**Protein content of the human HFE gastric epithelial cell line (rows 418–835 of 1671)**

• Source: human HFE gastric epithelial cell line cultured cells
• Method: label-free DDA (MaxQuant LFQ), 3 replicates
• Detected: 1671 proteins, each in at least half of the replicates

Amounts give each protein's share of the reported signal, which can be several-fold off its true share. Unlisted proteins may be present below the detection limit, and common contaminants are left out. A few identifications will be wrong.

• PSMC1 – 26S proteasome regulatory subunit 4 | 0.037%
• RBBP7 – Histone-binding protein RBBP7 | 0.037%
• ELAVL1 – ELAV-like protein 1 | 0.037%
• PSMA7/PSMA8 – Proteasome subunit alpha type-7 | 0.037%
• NAMPT – Nicotinamide phosphoribosyltransferase | 0.037%
• TPD52L2 – Tumor protein D54 | 0.037%
• P4HA1 – Prolyl 4-hydroxylase subunit alpha-1 | 0.037%
• RPS28 – Small ribosomal subunit protein eS28 | 0.037%
• EIF4H – Eukaryotic translation initiation factor 4H | 0.036%
• CDV3 – Protein CDV3 homolog | 0.036%
• CSNK2A1/CSNK2A3 – Casein kinase II subunit alpha | 0.036%
• TXNRD1 – Thioredoxin reductase 1, cytoplasmic | 0.036%
• PSMA1 – Proteasome subunit alpha type-1 | 0.036%
• PAK2 – Serine/threonine-protein kinase PAK 2 | 0.036%
• HUWE1 – E3 ubiquitin-protein ligase HUWE1 | 0.036%
• ETFA – Electron transfer flavoprotein subunit alpha, mitochondrial | 0.036%
• LIMA1 – LIM domain and actin-binding protein 1 | 0.036%
• NUDT21 – Cleavage and polyadenylation specificity factor subunit 5 | 0.036%
• USP5 – Ubiquitin carboxyl-terminal hydrolase 5 | 0.036%
• PSMD6 – 26S proteasome non-ATPase regulatory subunit 6 | 0.036%
• RNPEP – Aminopeptidase B | 0.036%
• RBMX/RBMXL1 – RNA-binding motif protein, X chromosome | 0.036%
• SHMT2 – Serine hydroxymethyltransferase, mitochondrial | 0.036%
• CORO1C – Coronin-1C | 0.035%
• ACAT1 – Acetyl-CoA acetyltransferase, mitochondrial | 0.035%
• BSG – Basigin | 0.035%
• PDAP1 – 28 kDa heat- and acid-stable phosphoprotein | 0.035%
• NAP1L4 – Nucleosome assembly protein 1-like 4 | 0.035%
• LTA4H – Leukotriene A-4 hydrolase | 0.035%
• AKAP12 – A-kinase anchor protein 12 | 0.035%
• STOML2 – Stomatin-like protein 2, mitochondrial | 0.035%
• RPLP1 – Large ribosomal subunit protein P1 | 0.035%
• RPL24 – Large ribosomal subunit protein eL24 | 0.035%
• RBBP4 – Histone-binding protein RBBP4 | 0.035%
• EPB41L2 – Band 4.1-like protein 2 | 0.035%
• CPNE1 – Copine-1 | 0.035%
• EIF3G – Eukaryotic translation initiation factor 3 subunit G | 0.035%
• RPL36 – Large ribosomal subunit protein eL36 | 0.034%
• SAFB – Scaffold attachment factor B1 | 0.034%
• ARPC4 – Actin-related protein 2/3 complex subunit 4 | 0.034%
• MVP – Major vault protein | 0.034%
• GNB2 – Guanine nucleotide-binding protein G(I)/G(S)/G(T) subunit beta-2 | 0.034%
• TARS1 – Threonine--tRNA ligase 1, cytoplasmic | 0.034%
• RCC2 – Protein RCC2 | 0.034%
• FN1 – Fibronectin | 0.034%
• EIF2S2 – Eukaryotic translation initiation factor 2 subunit 2 | 0.034%
• PPIF – Peptidyl-prolyl cis-trans isomerase F, mitochondrial | 0.034%
• HADHB – Trifunctional enzyme subunit beta, mitochondrial | 0.034%
• APEX1 – DNA repair nuclease/redox regulator APEX1 | 0.034%
• PPM1G – Protein phosphatase 1G | 0.033%
• CNDP2 – Cytosolic non-specific dipeptidase | 0.033%
• DNM2 – Dynamin-2 | 0.033%
• NUP93 – Nuclear pore complex protein Nup93 | 0.033%
• LAP3 – Cytosol aminopeptidase | 0.033%
• TOP1 – DNA topoisomerase 1 | 0.033%
• TPT1 – Translationally-controlled tumor protein | 0.033%
• CKAP5 – Cytoskeleton-associated protein 5 | 0.033%
• ACTR2 – Actin-related protein 2 | 0.033%
• GLUD1/GLUD2 – Glutamate dehydrogenase 1, mitochondrial | 0.033%
• CNN2 – Calponin-2 | 0.033%
• RAB7A – Ras-related protein Rab-7a | 0.032%
• SRSF2 – Serine/arginine-rich splicing factor 2 | 0.032%
• PSMC6 – 26S proteasome regulatory subunit 10B | 0.032%
• APMAP – Adipocyte plasma membrane-associated protein | 0.032%
• KTN1 – Kinectin | 0.032%
• ELOB – Elongin-B | 0.032%
• RAB1B/RAB1C – Ras-related protein Rab-1B | 0.032%
• CSRP1 – Cysteine and glycine-rich protein 1 | 0.032%
• ACTR1A – Alpha-centractin | 0.032%
• CSTB – Cystatin-B | 0.032%
• DHX15 – ATP-dependent RNA helicase DHX15 | 0.032%
• CCAR2 – Cell cycle and apoptosis regulator protein 2 | 0.031%
• DDX6 – Probable ATP-dependent RNA helicase DDX6 | 0.031%
• GLO1 – Lactoylglutathione lyase | 0.031%
• RHOA – Transforming protein RhoA | 0.031%
• HNRNPUL2 – Heterogeneous nuclear ribonucleoprotein U-like protein 2 | 0.031%
• OLA1 – Obg-like ATPase 1 | 0.031%
• RPL15 – Large ribosomal subunit protein eL15 | 0.031%
• FH – Fumarate hydratase, mitochondrial | 0.031%
• ST13/ST13P5/ST13P4 – Hsc70-interacting protein | 0.031%
• PSMB1 – Proteasome subunit beta type-1 | 0.031%
• GTF2I – General transcription factor II-I | 0.031%
• CTSD – Cathepsin D | 0.031%
• SRSF1 – Serine/arginine-rich splicing factor 1 | 0.031%
• TRAP1 – Heat shock protein 75 kDa, mitochondrial | 0.03%
• YWHAG – 14-3-3 protein gamma | 0.03%
• MAT2A – S-adenosylmethionine synthase isoform type-2 | 0.03%
• EIF3M – Eukaryotic translation initiation factor 3 subunit M | 0.03%
• TXNL1 – Thioredoxin-like protein 1 | 0.03%
• ERP29 – Endoplasmic reticulum resident protein 29 | 0.03%
• RALY – RNA-binding protein Raly | 0.03%
• DLD – Dihydrolipoyl dehydrogenase, mitochondrial | 0.03%
• HNRNPUL1 – Heterogeneous nuclear ribonucleoprotein U-like protein 1 | 0.03%
• RPL18A – Large ribosomal subunit protein eL20 | 0.03%
• OGDH – 2-oxoglutarate dehydrogenase complex component E1 | 0.03%
• PLOD2 – Procollagen-lysine,2-oxoglutarate 5-dioxygenase 2 | 0.03%
• VAPB – Vesicle-associated membrane protein-associated protein B/C | 0.03%
• RPS27 – Small ribosomal subunit protein eS27 | 0.03%
• SSB – Lupus La protein | 0.03%
• ARPC2 – Actin-related protein 2/3 complex subunit 2 | 0.03%
• MYO1C – Unconventional myosin-Ic | 0.03%
• EIF3E – Eukaryotic translation initiation factor 3 subunit E | 0.03%
• CAV1 – Caveolin-1 | 0.029%
• HARS1 – Histidine--tRNA ligase, cytoplasmic | 0.029%
• RPA1 – Replication protein A 70 kDa DNA-binding subunit | 0.029%
• RPL14 – Large ribosomal subunit protein eL14 | 0.029%
• DCTN1 – Dynactin subunit 1 | 0.029%
• PSMA6 – Proteasome subunit alpha type-6 | 0.029%
• ABCE1 – ATP-binding cassette sub-family E member 1 | 0.029%
• RPS19 – Small ribosomal subunit protein eS19 | 0.029%
• EIF3L – Eukaryotic translation initiation factor 3 subunit L | 0.029%
• DDOST – Dolichyl-diphosphooligosaccharide--protein glycosyltransferase 48 kDa subunit | 0.029%
• RCC1 – Regulator of chromosome condensation | 0.029%
• UBA2 – SUMO-activating enzyme subunit 2 | 0.029%
• KPNA6 – Importin subunit alpha-7 | 0.029%
• RPL19 – Large ribosomal subunit protein eL19 | 0.029%
• CAST – Calpastatin | 0.029%
• NSF – Vesicle-fusing ATPase | 0.029%
• CAPN2 – Calpain-2 catalytic subunit | 0.029%
• MCM2 – DNA replication licensing factor MCM2 | 0.029%
• ANP32E – Acidic leucine-rich nuclear phosphoprotein 32 family member E | 0.028%
• UGP2 – UTP--glucose-1-phosphate uridylyltransferase | 0.028%
• SMC2 – Structural maintenance of chromosomes protein 2 | 0.028%
• EHD2 – EH domain-containing protein 2 | 0.028%
• EIF5B – Eukaryotic translation initiation factor 5B | 0.028%
• SERPINB6 – Serpin B6 | 0.028%
• NOP58 – Nucleolar protein 58 | 0.028%
• PSMD12 – 26S proteasome non-ATPase regulatory subunit 12 | 0.028%
• HACD3 – Very-long-chain (3R)-3-hydroxyacyl-CoA dehydratase 3 | 0.028%
• SFXN1 – Sideroflexin-1 | 0.027%
• GLS – Glutaminase kidney isoform, mitochondrial | 0.027%
• ACSL3 – Fatty acid CoA ligase Acsl3 | 0.027%
• CAPNS1 – Calpain small subunit 1 | 0.027%
• NMT1 – Glycylpeptide N-tetradecanoyltransferase 1 | 0.027%
• RBM39 – RNA-binding protein 39 | 0.027%
• CAPRIN1 – Caprin-1 | 0.027%
• SEC31A – Protein transport protein Sec31A | 0.027%
• DDB1 – DNA damage-binding protein 1 | 0.027%
• NCEH1 – Neutral cholesterol ester hydrolase 1 | 0.026%
• CDC5L – Cell division cycle 5-like protein | 0.026%
• VPS35 – Vacuolar protein sorting-associated protein 35 | 0.026%
• H2AZ2/H2AZ1 – Histone H2A.V | 0.026%
• RAB5C – Ras-related protein Rab-5C | 0.026%
• ACO2 – Aconitate hydratase, mitochondrial | 0.026%
• PSMB4 – Proteasome subunit beta type-4 | 0.026%
• TOP2A – DNA topoisomerase 2-alpha | 0.026%
• DKC1 – H/ACA ribonucleoprotein complex subunit DKC1 | 0.026%
• VDAC3 – Non-selective voltage-gated ion channel VDAC3 | 0.026%
• ALDH18A1 – Delta-1-pyrroline-5-carboxylate synthase | 0.026%
• UBAP2L – Ubiquitin-associated protein 2-like | 0.026%
• SDHA – Succinate dehydrogenase [ubiquinone] flavoprotein subunit, mitochondrial | 0.026%
• ADH5 – Alcohol dehydrogenase class-3 | 0.026%
• MTCH2 – Mitochondrial carrier homolog 2 | 0.026%
• TXN – Thioredoxin | 0.025%
• EDC4 – Enhancer of mRNA-decapping protein 4 | 0.025%
• PSAT1 – Phosphoserine aminotransferase | 0.025%
• RSL1D1 – Ribosomal L1 domain-containing protein 1 | 0.025%
• PPP1CB – Serine/threonine-protein phosphatase PP1-beta catalytic subunit | 0.025%
• FARSA – Phenylalanine--tRNA ligase alpha subunit | 0.025%
• GOT1 – Aspartate aminotransferase, cytoplasmic | 0.025%
• LMAN1 – Protein ERGIC-53 | 0.025%
• PYGB – Glycogen phosphorylase, brain form | 0.025%
• COL6A3 – Collagen alpha-3(VI) chain | 0.025%
• MYOF – Myoferlin | 0.025%
• TFRC – Transferrin receptor protein 1 | 0.025%
• TNPO1 – Transportin-1 | 0.025%
• STMN1 – Stathmin | 0.024%
• API5 – Apoptosis inhibitor 5 | 0.024%
• EIF3B – Eukaryotic translation initiation factor 3 subunit B | 0.024%
• SLC3A2 – Amino acid transporter heavy chain SLC3A2 | 0.024%
• HNRNPA0 – Heterogeneous nuclear ribonucleoprotein A0 | 0.024%
• MCM6 – DNA replication licensing factor MCM6 | 0.024%
• UBR4 – E3 ubiquitin-protein ligase UBR4 | 0.024%
• EIF3D – Eukaryotic translation initiation factor 3 subunit D | 0.024%
• TWF1 – Twinfilin-1 | 0.024%
• CTNNB1 – Catenin beta-1 | 0.024%
• AIMP1 – Aminoacyl tRNA synthase complex-interacting multifunctional protein 1 | 0.024%
• ATL3 – Atlastin-3 | 0.024%
• ETFB – Electron transfer flavoprotein subunit beta | 0.024%
• RPL6 – Large ribosomal subunit protein eL6 | 0.024%
• EIF3I – Eukaryotic translation initiation factor 3 subunit I | 0.024%
• FDPS – Farnesyl pyrophosphate synthase | 0.024%
• MSH6 – DNA mismatch repair protein Msh6 | 0.023%
• HPRT1 – Hypoxanthine-guanine phosphoribosyltransferase | 0.023%
• UGGT1 – UDP-glucose:glycoprotein glucosyltransferase 1 | 0.023%
• PRDX4 – Peroxiredoxin-4 | 0.023%
• CTNND1 – Catenin delta-1 | 0.023%
• H1-3 – Histone H1.3 | 0.023%
• PSME2 – Proteasome activator complex subunit 2 | 0.023%
• HNRNPH3 – Heterogeneous nuclear ribonucleoprotein H3 | 0.023%
• NANS – N-acetylneuraminate-9-phosphate synthase | 0.023%
• SRSF3 – Serine/arginine-rich splicing factor 3 | 0.022%
• SRRM2 – Serine/arginine repetitive matrix protein 2 | 0.022%
• ATP6V1A – V-type proton ATPase catalytic subunit A | 0.022%
• BCCIP – BRCA2 and CDKN1A-interacting protein | 0.022%
• RAVER1 – Ribonucleoprotein PTB-binding 1 | 0.022%
• ATXN2L – Ataxin-2-like protein | 0.022%
• RAB2A – Ras-related protein Rab-2A | 0.022%
• SSR4 – Translocon-associated protein subunit delta | 0.022%
• FKBP3 – Peptidyl-prolyl cis-trans isomerase FKBP3 | 0.022%
• DUT – Deoxyuridine 5'-triphosphate nucleotidohydrolase, mitochondrial | 0.022%
• PTGES3 – Prostaglandin E synthase 3 | 0.022%
• CNN3 – Calponin-3 | 0.022%
• CAPN1 – Calpain-1 catalytic subunit | 0.022%
• RIC8A – Chaperone Ric-8A | 0.022%
• COX4I1 – Cytochrome c oxidase subunit 4 isoform 1, mitochondrial | 0.022%
• ZYX – Zyxin | 0.022%
• RANGAP1 – Ran GTPase-activating protein 1 | 0.022%
• KPNA3 – Importin subunit alpha-4 | 0.022%
• UBE2N/UBE2NL – Ubiquitin-conjugating enzyme E2 N | 0.022%
• DSTN – Destrin | 0.022%
• SF3A1 – Splicing factor 3A subunit 1 | 0.022%
• SNRPD2 – Small nuclear ribonucleoprotein Sm D2 | 0.022%
• PSME3 – Proteasome activator complex subunit 3 | 0.022%
• EHD4 – EH domain-containing protein 4 | 0.022%
• PSMC5 – 26S proteasome regulatory subunit 8 | 0.021%
• NT5E – 5'-nucleotidase | 0.021%
• SQSTM1 – Sequestosome-1 | 0.021%
• ABCF1 – ATP-binding cassette sub-family F member 1 | 0.021%
• NQO1 – NAD(P)H dehydrogenase [quinone] 1 | 0.021%
• HM13 – Signal peptide peptidase | 0.021%
• GSPT1 – Eukaryotic peptide chain release factor GTP-binding subunit ERF3A | 0.021%
• EIF2A – Eukaryotic translation initiation factor 2A | 0.021%
• GSS – Glutathione synthetase | 0.021%
• NSFL1C – NSFL1 cofactor p47 | 0.021%
• EMD – Emerin | 0.021%
• ADSS2 – Adenylosuccinate synthetase isozyme 2 | 0.021%
• CCDC47 – PAT complex subunit CCDC47 | 0.021%
• ANXA7 – Annexin A7 | 0.021%
• KARS1 – Lysine--tRNA ligase | 0.021%
• NOP2 – 28S rRNA (cytosine(4447)-C(5))-methyltransferase | 0.021%
• YBX3 – Y-box-binding protein 3 | 0.021%
• ALDH7A1 – Alpha-aminoadipic semialdehyde dehydrogenase | 0.021%
• ERO1A – ERO1-like protein alpha | 0.021%
• EDF1 – Endothelial differentiation-related factor 1 | 0.021%
• TFG – Protein TFG | 0.021%
• UQCRFS1/UQCRFS1P1 – Cytochrome b-c1 complex subunit Rieske, mitochondrial | 0.02%
• TOMM40 – Mitochondrial import receptor subunit TOM40 homolog | 0.02%
• LETM1 – Mitochondrial proton/calcium exchanger protein | 0.02%
• TOMM70 – Mitochondrial import receptor subunit TOM70 | 0.02%
• FUBP3 – Far upstream element-binding protein 3 | 0.02%
• PDXK – Pyridoxal kinase | 0.02%
• TMEM43 – Transmembrane protein 43 | 0.02%
• FSCN1 – Fascin | 0.02%
• CSDE1 – Cold shock domain-containing protein E1 | 0.02%
• CALM3/CALM2/CALM1 – Calmodulin-3 | 0.02%
• PAFAH1B1 – Platelet-activating factor acetylhydrolase IB subunit beta | 0.02%
• PLOD1 – Procollagen-lysine,2-oxoglutarate 5-dioxygenase 1 | 0.02%
• FTSJ3 – pre-rRNA 2'-O-ribose RNA methyltransferase FTSJ3 | 0.02%
• CSPG4 – Chondroitin sulfate proteoglycan 4 | 0.02%
• RDX – Radixin | 0.02%
• HMGB2 – High mobility group protein B2 | 0.02%
• PSMA4 – Proteasome subunit alpha type-4 | 0.02%
• SURF4 – Surfeit locus protein 4 | 0.02%
• EIF3F – Eukaryotic translation initiation factor 3 subunit F | 0.02%
• GDI1 – Rab GDP dissociation inhibitor alpha | 0.02%
• ASPH – Aspartyl/asparaginyl beta-hydroxylase | 0.02%
• ATP6V1B2 – V-type proton ATPase subunit B, brain isoform | 0.02%
• PFAS – Phosphoribosylformylglycinamidine synthase | 0.019%
• SNRPA1 – U2 small nuclear ribonucleoprotein A' | 0.019%
• VAMP3/VAMP2 – Vesicle-associated membrane protein 3 | 0.019%
• CTPS1 – CTP synthase 1 | 0.019%
• UBE2L3/UBE2L5 – Ubiquitin-conjugating enzyme E2 L3 | 0.019%
• AKR1B1 – Aldo-keto reductase family 1 member B1 | 0.019%
• RAB11B – Ras-related protein Rab-11B | 0.019%
• RBM14 – RNA-binding protein 14 | 0.019%
• FARSB – Phenylalanine--tRNA ligase beta subunit | 0.019%
• THRAP3 – Thyroid hormone receptor-associated protein 3 | 0.019%
• GSTO1 – Glutathione S-transferase omega-1 | 0.019%
• SEC13 – Protein SEC13 homolog | 0.019%
• GSN – Gelsolin | 0.019%
• MAT2B – Methionine adenosyltransferase 2 subunit beta | 0.019%
• NCAPD2 – Condensin complex subunit 1 | 0.019%
• SF3A3 – Splicing factor 3A subunit 3 | 0.019%
• CAPG – Macrophage-capping protein | 0.019%
• ALDH1B1 – Aldehyde dehydrogenase X, mitochondrial | 0.019%
• GNAS – Guanine nucleotide-binding protein G(s) subunit alpha isoforms short | 0.019%
• GBE1 – 1,4-alpha-glucan-branching enzyme | 0.019%
• PNP – Purine nucleoside phosphorylase | 0.019%
• SARNP – SAP domain-containing ribonucleoprotein | 0.018%
• PABPC4 – Polyadenylate-binding protein 4 | 0.018%
• GFPT1 – Glutamine--fructose-6-phosphate aminotransferase [isomerizing] 1 | 0.018%
• NUP205 – Nuclear pore complex protein Nup205 | 0.018%
• CNP – 2',3'-cyclic-nucleotide 3'-phosphodiesterase | 0.018%
• DNAJB11 – DnaJ homolog subfamily B member 11 | 0.018%
• BUB3 – Mitotic checkpoint protein BUB3 | 0.018%
• EIF3H – Eukaryotic translation initiation factor 3 subunit H | 0.018%
• OAT – Ornithine aminotransferase, mitochondrial | 0.018%
• GSR – Glutathione reductase, mitochondrial | 0.018%
• EIF3J – Eukaryotic translation initiation factor 3 subunit J | 0.018%
• UPF1 – Regulator of nonsense transcripts 1 | 0.018%
• PDLIM7 – PDZ and LIM domain protein 7 | 0.018%
• PSMD4 – 26S proteasome non-ATPase regulatory subunit 4 | 0.018%
• AP2A1 – AP-2 complex subunit alpha-1 | 0.018%
• EPS8 – Epidermal growth factor receptor kinase substrate 8 | 0.018%
• MTA2 – Metastasis-associated protein MTA2 | 0.018%
• BOLA2 – BolA-like protein 2 | 0.018%
• ARPC1B – Actin-related protein 2/3 complex subunit 1B | 0.018%
• RCN2 – Reticulocalbin-2 | 0.018%
• MYH14 – Myosin-14 | 0.018%
• U2AF1/U2AF1L4 – Splicing factor U2AF 35 kDa subunit | 0.018%
• NHERF1 – Na(+)/H(+) exchange regulatory cofactor NHE-RF1 | 0.017%
• FHL2 – Four and a half LIM domains protein 2 | 0.017%
• ATP5PB – ATP synthase peripheral stalk subunit b, mitochondrial | 0.017%
• EIF4G2 – Eukaryotic translation initiation factor 4 gamma 2 | 0.017%
• SRP68 – Signal recognition particle subunit SRP68 | 0.017%
• RCN1 – Reticulocalbin-1 | 0.017%
• DYNC1I2 – Cytoplasmic dynein 1 intermediate chain 2 | 0.017%
• PFKL – ATP-dependent 6-phosphofructokinase, liver type | 0.017%
• UBE2V1 – Ubiquitin-conjugating enzyme E2 variant 1 | 0.017%
• AK1 – Adenylate kinase isoenzyme 1 | 0.017%
• ATP2B1 – Plasma membrane calcium-transporting ATPase 1 | 0.017%
• PTPA – Serine/threonine-protein phosphatase 2A activator | 0.017%
• SNRPA – U1 small nuclear ribonucleoprotein A | 0.017%
• ALDH2 – Aldehyde dehydrogenase, mitochondrial | 0.017%
• MYBBP1A – Myb-binding protein 1A | 0.017%
• SARS1 – Serine--tRNA ligase, cytoplasmic | 0.017%
• PSMB6 – Proteasome subunit beta type-6 | 0.017%
• SRPRB – Signal recognition particle receptor subunit beta | 0.017%
• TBCB – Tubulin-folding cofactor B | 0.017%
• PGLS – 6-phosphogluconolactonase | 0.017%
• ARCN1 – Coatomer subunit delta | 0.017%
• SCP2 – Sterol carrier protein 2 | 0.017%
• DNAJC3 – DnaJ homolog subfamily C member 3 | 0.016%
• PSMB3 – Proteasome subunit beta type-3 | 0.016%
• PPME1 – Protein phosphatase methylesterase 1 | 0.016%
• AIFM1 – Apoptosis-inducing factor 1, mitochondrial | 0.016%
• SRSF9 – Serine/arginine-rich splicing factor 9 | 0.016%, seen in 2 of 3
• PSMD13 – 26S proteasome non-ATPase regulatory subunit 13 | 0.016%
• SNU13 – NHP2-like protein 1 | 0.016%
• CTSB – Cathepsin B | 0.016%
• NDRG1 – Protein NDRG1 | 0.016%
• GTF2F1 – General transcription factor IIF subunit 1 | 0.016%
• DYNLL1 – Dynein light chain 1, cytoplasmic | 0.016%
• PGM2 – Phosphopentomutase | 0.016%
• FAM114A1 – Protein NOXP20 | 0.016%
• SMC1A – Structural maintenance of chromosomes protein 1A | 0.016%
• SRSF6 – Serine/arginine-rich splicing factor 6 | 0.016%
• ESD – S-formylglutathione hydrolase | 0.016%
• NSUN2 – RNA cytosine C(5)-methyltransferase NSUN2 | 0.016%
• IGF2BP3 – Insulin-like growth factor 2 mRNA-binding protein 3 | 0.016%
• HP1BP3 – Heterochromatin protein 1-binding protein 3 | 0.016%
• EWSR1 – RNA-binding protein EWS | 0.016%
• ANXA11 – Annexin A11 | 0.016%
• TAGLN – Transgelin | 0.016%
• CPNE3 – Copine-3 | 0.016%
• PRRC2A – Protein PRRC2A | 0.016%, seen in 2 of 3
• SAE1 – SUMO-activating enzyme subunit 1 | 0.016%
• XRN2 – 5'-3' exoribonuclease 2 | 0.016%
• TJP1 – Tight junction protein 1 | 0.016%
• DPP3 – Dipeptidyl peptidase 3 | 0.016%
• HMGB3 – High mobility group protein B3 | 0.016%
• METAP2 – Methionine aminopeptidase 2 | 0.016%
• PTGR1 – Prostaglandin reductase 1 | 0.016%
• TSN – Translin | 0.016%
• OTUB1 – Ubiquitin thioesterase OTUB1 | 0.015%
• HNRNPDL – Heterogeneous nuclear ribonucleoprotein D-like | 0.015%
• CORO1B – Coronin-1B | 0.015%
• NIT2 – Omega-amidase NIT2 | 0.015%
• HAT1 – Histone acetyltransferase type B catalytic subunit | 0.015%
• MAP2K1 – Dual specificity mitogen-activated protein kinase kinase 1 | 0.015%
• FBL – rRNA 2'-O-methyltransferase fibrillarin | 0.015%
• SRP72 – Signal recognition particle subunit SRP72 | 0.015%
• TCEA1 – Transcription elongation factor A protein 1 | 0.015%
• RBM25 – RNA-binding protein 25 | 0.015%
• HDAC1 – Histone deacetylase 1 | 0.015%
• RER1 – Protein RER1 | 0.015%
• ALCAM – CD166 antigen | 0.015%
• ARF4 – ADP-ribosylation factor 4 | 0.015%
• FAF2 – FAS-associated factor 2 | 0.015%
• PTPN1 – Tyrosine-protein phosphatase non-receptor type 1 | 0.015%
• TMED2 – Transmembrane emp24 domain-containing protein 2 | 0.015%
• AK2 – Adenylate kinase 2, mitochondrial | 0.015%
• SNRPF – Small nuclear ribonucleoprotein F | 0.015%
• RANBP2 – E3 SUMO-protein ligase RanBP2 | 0.015%
• RAB10 – Ras-related protein Rab-10 | 0.015%
• STAT3 – Signal transducer and activator of transcription 3 | 0.015%
• STAU1 – Double-stranded RNA-binding protein Staufen homolog 1 | 0.015%
• SORD – Sorbitol dehydrogenase | 0.015%
• BZW1 – eIF5-mimic protein 2 | 0.015%
• NAE1 – NEDD8-activating enzyme E1 regulatory subunit | 0.015%
• IDH1 – Isocitrate dehydrogenase [NADP] cytoplasmic | 0.015%
• SEC23A – Protein transport protein Sec23A | 0.015%
• SRP9 – Signal recognition particle 9 kDa protein | 0.015%
• AP2A2 – AP-2 complex subunit alpha-2 | 0.015%
• GRHPR – Glyoxylate reductase/hydroxypyruvate reductase | 0.015%
• ACSL4 – Long-chain-fatty-acid--CoA ligase 4 | 0.015%
• SNRNP70 – U1 small nuclear ribonucleoprotein 70 kDa | 0.015%
• XPOT – Exportin-T | 0.015%
• H1-0 – Histone H1.0 | 0.015%
• ACAA2 – 3-ketoacyl-CoA thiolase, mitochondrial | 0.014%
• CRYZ – Quinone oxidoreductase | 0.014%
• NOMO2/NOMO3 – BOS complex subunit NOMO2 | 0.014%
• KLC1 – Kinesin light chain 1 | 0.014%
• EIF4B – Eukaryotic translation initiation factor 4B | 0.014%
• SSBP1 – Single-stranded DNA-binding protein, mitochondrial | 0.014%
• IPO9 – Importin-9 | 0.014%
• PSMD10 – 26S proteasome non-ATPase regulatory subunit 10 | 0.014%
• MTDH – Protein LYRIC | 0.014%
• DLST – Dihydrolipoyllysine-residue succinyltransferase component of 2-oxoglutarate dehydrogenase complex, mitochondrial | 0.014%
• DDT/DDTL – D-dopachrome decarboxylase | 0.014%
• LRRC47 – Leucine-rich repeat-containing protein 47 | 0.014%
• BCLAF1 – Bcl-2-associated transcription factor 1 | 0.014%
• AP1B1 – AP-1 complex subunit beta-1 | 0.014%
• FXR1 – RNA-binding protein FXR1 | 0.014%
• TPM2 – Tropomyosin beta chain | 0.014%
• CPSF6 – Cleavage and polyadenylation specificity factor subunit 6 | 0.014%
• TRIM25 – E3 ubiquitin/ISG15 ligase TRIM25 | 0.014%
• TCERG1 – Transcription elongation regulator 1 | 0.014%
• LSM2 – U6 snRNA-associated Sm-like protein LSm2 | 0.014%
• DDX23 – Probable ATP-dependent RNA helicase DDX23 | 0.014%
• THUMPD1 – THUMP domain-containing protein 1 | 0.014%
• USP7 – Ubiquitin carboxyl-terminal hydrolase 7 | 0.014%
• ATP5MG – ATP synthase F(0) complex subunit g, mitochondrial | 0.014%
• SRSF7 – Serine/arginine-rich splicing factor 7 | 0.014%
• RBM8A – RNA-binding protein 8A | 0.014%
• PSMA2 – Proteasome subunit alpha type-2 | 0.014%
• NUDT5 – ADP-sugar pyrophosphatase | 0.014%